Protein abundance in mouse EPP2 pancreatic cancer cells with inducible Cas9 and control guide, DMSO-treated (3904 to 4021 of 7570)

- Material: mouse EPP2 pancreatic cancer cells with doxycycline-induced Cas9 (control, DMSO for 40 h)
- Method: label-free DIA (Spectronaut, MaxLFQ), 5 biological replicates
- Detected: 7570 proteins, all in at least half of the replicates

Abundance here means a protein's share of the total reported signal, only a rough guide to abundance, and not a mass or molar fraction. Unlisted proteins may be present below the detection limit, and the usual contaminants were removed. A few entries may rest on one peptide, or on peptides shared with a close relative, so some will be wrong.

3904. Heatr6 – HEAT repeat-containing protein 6 [Q6P1G0]	16 ppm
3905. Smn1 – Survival motor neuron protein [P97801]	16 ppm
3906. F11r – Junctional adhesion molecule A [O88792]	16 ppm
3907. Mettl9 – Protein-L-histidine N-pros-methyltransferase [Q9EPL4]	16 ppm
3908. Cnot7 – CCR4-NOT transcription complex subunit 7 [Q60809]	16 ppm
3909. Oxnad1 – Oxidoreductase NAD-binding domain-containing protein 1 [Q8VE38]	16 ppm
3910. Fmnl3 – Formin-like protein 3 [Q6ZPF4]	16 ppm
3911. Ska2 – SKA complex subunit 2 [Q9CR46]	16 ppm
3912. Gtf2a2 – Transcription initiation factor IIA subunit 2 [Q80ZM7]	16 ppm
3913. Wapl – Wings apart-like protein homolog [Q65Z40]	16 ppm
3914. Sphk2 – Sphingosine kinase 2 [Q9JIA7]	16 ppm
3915. Nedd1 – Protein NEDD1 [P33215]	16 ppm
3916. Arhgef12 – Rho guanine nucleotide exchange factor 12 [Q8R4H2]	16 ppm
3917. Ghitm – Growth hormone-inducible transmembrane protein [Q91VC9]	16 ppm
3918. Cyb5a – Cytochrome b5 [P56395]	16 ppm
3919. Trim24 – Transcription intermediary factor 1-alpha [Q64127]	16 ppm
3920. Pcdh7 – Protocadherin 7 [A2RS43]	16 ppm
3921. Sirt2 – NAD-dependent protein deacetylase sirtuin-2 [Q8VDQ8]	16 ppm
3922. Arhgdib – Rho GDP-dissociation inhibitor 2 [Q61599]	16 ppm
3923. Fth1 – Ferritin heavy chain [P09528]	16 ppm
3924. Dnajc1 – DnaJ homolog subfamily C member 1 [Q61712]	16 ppm
3925. Ntpcr – Cancer-related nucleoside-triphosphatase homolog [Q9CQA9]	16 ppm
3926. Ubqln1 – Ubiquilin-1 [Q8R317]	16 ppm
3927. Ube2q1 – Ubiquitin-conjugating enzyme E2 Q1 [Q7TSS2]	16 ppm
3928. Nfu1 – NFU1 iron-sulfur cluster scaffold homolog, mitochondrial [Q9QZ23]	16 ppm
3929. Taf5 – Transcription initiation factor TFIID subunit 5 [Q8C092]	16 ppm
3930. Aars2 – Alanine--tRNA ligase, mitochondrial [Q14CH7]	16 ppm
3931. Pphln1 – Periphilin-1 [Q8K2H1]	16 ppm
3932. Mios – GATOR2 complex protein MIOS [Q8VE19]	16 ppm
3933. Elp6 – Elongator complex protein 6 [Q8BK75]	16 ppm
3934. Sin3b – Paired amphipathic helix protein Sin3b [Q62141]	16 ppm
3935. Q3TQI7 – Splicing factor C9orf78 homolog	16 ppm
3936. Rdh14 – Retinol dehydrogenase 14 [Q9ERI6]	16 ppm
3937. Pcsk9 – Proprotein convertase subtilisin/kexin type 9 [Q80W65]	16 ppm
3938. Stk10 – Serine/threonine-protein kinase 10 [O55098]	16 ppm
3939. Aplf – Aprataxin and PNK-like factor [Q9D842]	16 ppm
3940. Rtf2 – Replication termination factor 2 [Q99K95]	16 ppm
3941. Rapgef1 – Rap guanine nucleotide exchange factor (GEF) 1 [A0A5F8MPI9]	16 ppm
3942. Gemin8 – Gem-associated protein 8 [Q8BHE1]	16 ppm
3943. Cog2 – Conserved oligomeric Golgi complex subunit 2 [Q921L5]	16 ppm
3944. Grpel2 – GrpE protein homolog 2, mitochondrial [O88396]	16 ppm
3945. Mrpl54 – Large ribosomal subunit protein mL54 [Q9CPW3]	16 ppm
3946. Ndufc2 – NADH dehydrogenase [ubiquinone] 1 subunit C2 [Q9CQ54]	16 ppm
3947. Uqcrb – Cytochrome b-c1 complex subunit 7 [Q9D855]	16 ppm
3948. Pank2 – Pantothenate kinase 2, mitochondrial [Q7M753]	16 ppm
3949. Mars2 – Methionine--tRNA ligase, mitochondrial [Q499X9]	16 ppm
3950. Bbx – HMG box transcription factor BBX [Q8VBW5]	16 ppm
3951. Sipa1l1 – Signal-induced proliferation-associated 1-like protein 1 [Q8C0T5]	16 ppm
3952. Numb – Protein numb homolog [Q9QZS3]	16 ppm
3953. Hsd17b11 – Estradiol 17-beta-dehydrogenase 11 [Q9EQ06]	16 ppm
3954. Eef2kmt – Protein-lysine N-methyltransferase EEF2KMT [Q3UZW7]	16 ppm
3955. Tdrd3 – Tudor domain-containing protein 3 [Q91W18]	16 ppm
3956. Nexn – Nexilin [Q7TPW1]	16 ppm
3957. Dhrs13 – Dehydrogenase/reductase SDR family member 13 [Q5SS80]	16 ppm
3958. Imp4 – U3 small nucleolar ribonucleoprotein protein IMP4 [Q8VHZ7]	16 ppm
3959. Rad51 – DNA repair protein RAD51 homolog 1 [Q08297]	16 ppm
3960. Csnk1e – Casein kinase I isoform epsilon [Q9JMK2]	16 ppm
3961. Htra1 – Serine protease HTRA1 [Q9R118]	16 ppm
3962. Ifi204 – Interferon-activable protein 204 [P0DOV2]	16 ppm
3963. Epb41l3 – Band 4.1-like protein 3 [Q9WV92]	16 ppm
3964. Ergic2 – Endoplasmic reticulum-Golgi intermediate compartment protein 2 [Q9CR89]	16 ppm
3965. Specc1l – Cytospin-A [Q2KN98]	16 ppm
3966. Sfswap – Splicing factor, suppressor of white-apricot homolog [Q3USH5]	16 ppm
3967. Senp1 – Sentrin-specific protease 1 [P59110]	16 ppm
3968. Bdh1 – D-beta-hydroxybutyrate dehydrogenase, mitochondrial [Q80XN0]	16 ppm
3969. Rad51ap1 – RAD51-associated protein 1 [Q8C551]	16 ppm
3970. Knl1 – Outer kinetochore KNL1 complex subunit KNL1 [Q66JQ7]	16 ppm
3971. Rbm12b2 – RNA-binding protein 12B-B [Q66JV4]	16 ppm
3972. Palld – Palladin [Q9ET54]	16 ppm
3973. Bcas2 – Pre-mRNA-splicing factor SPF27 [Q9D287]	15 ppm
3974. Steep1 – STING ER exit protein [Q8VDP2]	15 ppm
3975. Rnf126 – E3 ubiquitin-protein ligase RNF126 [Q91YL2]	15 ppm
3976. Ifitm2 – Interferon-induced transmembrane protein 2 [Q99J93]	15 ppm
3977. Scarf2 – Scavenger receptor class F member 2 [P59222]	15 ppm
3978. Rictor – Rapamycin-insensitive companion of mTOR [Q6QI06]	15 ppm
3979. Tomm22 – Mitochondrial import receptor subunit TOM22 homolog [Q9CPQ3]	15 ppm
3980. Isg20l2 – Interferon-stimulated 20 kDa exonuclease-like 2 [Q3U1G5]	15 ppm
3981. Clk3 – Dual specificity protein kinase CLK3 [O35492]	15 ppm
3982. Tmem230 – Transmembrane protein 230 [Q8CIB6]	15 ppm
3983. Aim2 – Interferon-inducible protein AIM2 [Q91VJ1]	15 ppm
3984. Bckdk – Branched-chain alpha-ketoacid dehydrogenase kinase [O55028]	15 ppm
3985. Tprg1l – Tumor protein p63-regulated gene 1-like protein [Q9DBS2]	15 ppm
3986. Slu7 – Pre-mRNA-splicing factor SLU7 [Q8BHJ9]	15 ppm
3987. Mtmr6 – Phosphatidylinositol-3,5-bisphosphate 3-phosphatase MTMR6 [Q8VE11]	15 ppm
3988. Vwa5a – von Willebrand factor A domain-containing protein 5A [Q99KC8]	15 ppm
3989. Pip4p2 – Type 2 phosphatidylinositol 4,5-bisphosphate 4-phosphatase [Q9CZX7]	15 ppm
3990. Mrm3 – rRNA methyltransferase 3, mitochondrial [Q5ND52]	15 ppm
3991. Pdzd8 – PDZ domain-containing protein 8 [B9EJ80]	15 ppm
3992. Mark1 – Serine/threonine-protein kinase MARK1 [Q8VHJ5]	15 ppm
3993. Mapk8 – Mitogen-activated protein kinase 8 [Q91Y86]	15 ppm
3994. Bend3 – BEN domain-containing protein 3 [Q6PAL0]	15 ppm
3995. Cog5 – Conserved oligomeric Golgi complex subunit 5 [Q8C0L8]	15 ppm
3996. Cirbp – Cold-inducible RNA-binding protein [P60824]	15 ppm
3997. Slc25a22 – Mitochondrial glutamate carrier 1 [Q9D6M3]	15 ppm
3998. Myo6 – Unconventional myosin-VI [Q64331]	15 ppm
3999. Nsmce4a – Non-structural maintenance of chromosomes element 4 [G3XA30]	15 ppm
4000. Polr3k – DNA-directed RNA polymerase III subunit RPC10 [Q9CQZ7]	15 ppm
4001. Rlig1 – RNA ligase 1 [Q8BHN7]	15 ppm
4002. Kdsr – 3-ketodihydrosphingosine reductase [Q6GV12]	15 ppm
4003. Gde1 – Glycerophosphodiester phosphodiesterase 1 [Q9JL56]	15 ppm
4004. Prcc – Papillary Renal Cell carcinoma (Translocation-associated) [Q9EQC8]	15 ppm
4005. Desi1 – Desumoylating isopeptidase 1 [Q9CQT7]	15 ppm
4006. Mink1 – Misshapen-like kinase 1 [Q9JM52]	15 ppm
4007. Hira – Protein HIRA [Q61666]	15 ppm
4008. Vps37b – Vacuolar protein sorting-associated protein 37B [Q8R0J7]	15 ppm
4009. Cog3 – Conserved oligomeric Golgi complex subunit 3 [Q8CI04]	15 ppm
4010. Cetn2 – Centrin-2 [Q9R1K9]	15 ppm
4011. Thap11 – THAP domain-containing protein 11 [Q9JJD0]	15 ppm
4012. Ttk – Dual specificity protein kinase TTK [P35761]	15 ppm
4013. Stambp – STAM-binding protein [Q9CQ26]	15 ppm
4014. Lyn – Tyrosine-protein kinase Lyn [P25911]	15 ppm
4015. Plin2 – Perilipin-2 [P43883]	15 ppm
4016. Nipsnap2 – Protein NipSnap homolog 2 [O55126]	15 ppm
4017. Dohh – Deoxyhypusine hydroxylase [Q99LN9]	15 ppm
4018. Ppp2r2d – Serine/threonine-protein phosphatase 2A 55 kDa regulatory subunit B delta isoform [Q925E7]	15 ppm
4019. Psmd10 – 26S proteasome non-ATPase regulatory subunit 10 [Q9Z2X2]	15 ppm
4020. Ttc9c – Tetratricopeptide repeat protein 9C [Q810A3]	15 ppm
4021. Rbl1 – Retinoblastoma-like protein 1 [Q64701]	15 ppm